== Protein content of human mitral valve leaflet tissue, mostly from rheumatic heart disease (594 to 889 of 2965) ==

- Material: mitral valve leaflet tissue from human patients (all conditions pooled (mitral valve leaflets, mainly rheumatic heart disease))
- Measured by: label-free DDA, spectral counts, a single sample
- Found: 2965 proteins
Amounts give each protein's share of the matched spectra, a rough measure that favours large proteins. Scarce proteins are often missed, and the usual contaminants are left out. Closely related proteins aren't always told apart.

TYMP: 380 ppm; CYCS: 380 ppm; HDGF: 380 ppm; SPR: 380 ppm; NAPA: 380 ppm; CAVIN2: 380 ppm; RCN3: 380 ppm; SQOR: 380 ppm; GPX3: 380 ppm; TLN2: 380 ppm; EFEMP1: 380 ppm.
RNH1: 380 ppm; ILF2: 380 ppm; DMD: 380 ppm; PCMT1: 380 ppm; RRAS: 380 ppm; CRK: 380 ppm; KLKB1: 380 ppm; XPO1: 370 ppm; IGHV3-7: 370 ppm; HSPB6: 370 ppm; FERMT3: 370 ppm.
HMGB1: 370 ppm; EPRS1: 370 ppm; TCP1: 370 ppm; WARS1: 370 ppm; SAA2-SAA4: 370 ppm; LEMD2: 370 ppm; HSPA12A: 370 ppm; ATP5PO: 370 ppm; AK2: 370 ppm; ARPC2: 360 ppm; SOD1: 360 ppm.
VARS1: 360 ppm; MRC2: 360 ppm; LRRFIP1: 360 ppm; PTMA: 360 ppm; DLD: 360 ppm; NEXN: 360 ppm; H2AZ2: 360 ppm; CD44: 360 ppm; COPG1: 360 ppm; CYB5R1: 360 ppm; EZR: 360 ppm.
EMILIN1: 360 ppm; NNT: 350 ppm; SORBS3: 350 ppm; CIRBP: 350 ppm; ADIPOQ: 350 ppm; USP14: 350 ppm; PSMB4: 350 ppm; AKR7A2: 350 ppm; MYL3: 350 ppm; LTA4H: 350 ppm; PSMD2: 350 ppm.
PSMC6: 350 ppm; PEA15: 350 ppm; ARHGDIB: 350 ppm; CORO1C: 350 ppm; BLVRA: 350 ppm; RTCB: 350 ppm; MYH6: 350 ppm; SPON1: 350 ppm; HNRNPAB: 350 ppm; RBP4: 350 ppm; SSC5D: 350 ppm.
SEC31A: 340 ppm; PHGDH: 340 ppm; UBE2N: 340 ppm; ADH5: 340 ppm; PAFAH1B1: 340 ppm; ECHS1: 340 ppm; GRHPR: 340 ppm; TNNC1: 340 ppm; ENG: 340 ppm; SCRN1: 340 ppm; RAB1A: 340 ppm.
ASAH1: 340 ppm; CPN2: 340 ppm; RPS2: 340 ppm; CLEC11A: 340 ppm; RPS3A: 340 ppm; RPS19: 330 ppm; PTBP1: 330 ppm; RACK1: 330 ppm; MTHFD1: 330 ppm; PDHB: 330 ppm; SFPQ: 330 ppm.
HADH: 330 ppm; RNPEP: 330 ppm; AKR1B1: 330 ppm; DNM2: 330 ppm; NSFL1C: 330 ppm; DDX3X: 330 ppm; ABCA8: 330 ppm; STX7: 330 ppm; HSD17B12: 330 ppm; SFXN3: 330 ppm; APMAP: 330 ppm.
MYOM2: 330 ppm; RPL5: 320 ppm; LMOD1: 320 ppm; LDB3: 320 ppm; H1-0: 320 ppm; RPLP2: 320 ppm; APEX1: 320 ppm; RPL7: 320 ppm; NONO: 320 ppm; RPS27A: 320 ppm; NID2: 320 ppm.
PRDX4: 320 ppm; HAGH: 320 ppm; SVIL: 320 ppm; TUBA4A: 320 ppm; BCAP31: 320 ppm; TNNI3: 320 ppm; ANGPTL2: 320 ppm; HTRA1: 320 ppm; SNX6: 320 ppm; TMED10: 320 ppm; ETFB: 320 ppm.
TRIM28: 320 ppm; PSMA5: 310 ppm; DECR1: 310 ppm; RPL12: 310 ppm; C1QC: 310 ppm; COX4I1: 310 ppm; TSN: 310 ppm; CFD: 310 ppm; PYGM: 310 ppm; SCARB2: 310 ppm; RAB6A: 310 ppm.
S100A4: 310 ppm; TXNDC5: 310 ppm; PSMC2: 310 ppm; G6PD: 310 ppm; NDRG1: 310 ppm; RAD23B: 310 ppm; PSMC1: 310 ppm; PPP1R12A: 310 ppm; PLXDC2: 300 ppm; HEXB: 300 ppm; ACAA2: 300 ppm.
RAB23: 300 ppm; RPL3: 300 ppm; TNNT2: 300 ppm; PPP1CA: 300 ppm; OLFML3: 300 ppm; NAGK: 300 ppm; PTPA: 300 ppm; ENDOD1: 300 ppm; HSPA2: 300 ppm; CORO1B: 300 ppm; NCKAP1: 300 ppm.
PDGFRB: 300 ppm; PDHA1: 300 ppm; MYL9: 300 ppm; PFKP: 300 ppm; HLA-DRA: 290 ppm; FKBP2: 290 ppm; TGFB1I1: 290 ppm; S100B: 290 ppm; RAB10: 290 ppm; FAH: 290 ppm; CMPK1: 290 ppm.
NACA: 290 ppm; PRKAR1A: 290 ppm; HNRNPUL2-BSCL2: 290 ppm; HSD17B10: 290 ppm; TBCB: 290 ppm; MYOM1: 290 ppm; TPSB2: 290 ppm; LAMP2: 290 ppm; GAA: 290 ppm; NAP1L1: 290 ppm; NIT2: 290 ppm.
LRPPRC: 290 ppm; DBI: 290 ppm; SND1: 290 ppm; PDCD6: 290 ppm; FAM3C: 290 ppm; RHOA: 280 ppm; RPL10A: 280 ppm; MATR3: 280 ppm; MYL4: 280 ppm; SUMF2: 280 ppm; HMGB2: 280 ppm.
YARS1: 280 ppm; ALDH1B1: 280 ppm; SCP2: 280 ppm; MT-CO2: 280 ppm; TUBB3: 280 ppm; CAB39L: 280 ppm; CAST: 280 ppm; S100A6: 280 ppm; MGP: 280 ppm; CAMK2D: 280 ppm; TMPO: 270 ppm.
RAB31: 270 ppm; ARPC1B: 270 ppm; DYNLRB1: 270 ppm; SLC25A3: 270 ppm; COX5A: 270 ppm; NDUFS3: 270 ppm; GGT5: 270 ppm; SH3GLB1: 270 ppm; PSMA6: 270 ppm; VDAC3: 270 ppm; VAMP2: 270 ppm.
VAPA: 270 ppm; IGHV3-74: 270 ppm; RPL13: 270 ppm; SUSD2: 270 ppm; PSME2: 270 ppm; SNTB2: 270 ppm; GARS1: 270 ppm; CSTB: 270 ppm; EIF3A: 270 ppm; EMD: 270 ppm; RPL18: 270 ppm.
ACLY: 270 ppm; ACADM: 270 ppm; G3BP1: 270 ppm; COPB1: 270 ppm; RARS1: 270 ppm; SNX3: 260 ppm; PPP1R7: 260 ppm; NUCB2: 260 ppm; ALDH3A2: 260 ppm; F12: 260 ppm; CPNE1: 260 ppm.
FLOT2: 260 ppm; TPT1: 260 ppm; CTSZ: 260 ppm; FNDC1: 260 ppm; EIF3B: 260 ppm; PSMD13: 260 ppm; PEF1: 260 ppm; AP2A1: 260 ppm; RPS8: 260 ppm; CSRP2: 260 ppm; COPB2: 260 ppm.
ABHD14B: 260 ppm; SPTB: 260 ppm; SAR1A: 260 ppm; RPL4: 250 ppm; CDC37: 250 ppm; RPS14: 250 ppm; MXRA7: 250 ppm; ALDH9A1: 250 ppm; AGL: 250 ppm; BAX: 250 ppm; ENO3: 250 ppm.
STEAP4: 250 ppm; S100A10: 250 ppm; RPL31: 250 ppm; ALAD: 250 ppm; PTGES3: 250 ppm; RAB35: 250 ppm; APOC1: 250 ppm; RPS9: 250 ppm; B2M: 250 ppm; PODN: 250 ppm; ATP1B3: 250 ppm.
PHLDB1: 250 ppm; SNX5: 250 ppm; CD14: 250 ppm; NUDC: 250 ppm; NSF: 250 ppm; CNN2: 250 ppm; ELAVL1: 250 ppm; C1QA: 240 ppm; TPP1: 240 ppm; SGCD: 240 ppm; HNRNPL: 240 ppm.
SERBP1: 240 ppm; STXBP1: 240 ppm; CILP2: 240 ppm; STAT1: 240 ppm; CPPED1: 240 ppm; GNA11: 240 ppm; RPL6: 240 ppm; CDK5RAP3: 240 ppm; CPNE3: 240 ppm; GNB2: 240 ppm; RPL9: 240 ppm.
NDUFA9: 240 ppm; EEF1B2: 240 ppm; GLOD4: 240 ppm; VBP1: 240 ppm; TFG: 240 ppm; SDHB: 240 ppm; KHSRP: 240 ppm; RTRAF: 240 ppm; IARS2: 240 ppm; GNA13: 240 ppm.